Title: Daphnia magna APZ42_013033, H/ACA ribonucleoprotein complex subunit

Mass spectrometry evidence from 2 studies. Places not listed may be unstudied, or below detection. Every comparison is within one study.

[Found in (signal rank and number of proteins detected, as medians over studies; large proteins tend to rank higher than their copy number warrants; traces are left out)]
• whole organism	#480 of 2300 (1 study)
• gut	#940 of 5000 (1 study)
• whole body	#1300 of 4400 (1 study)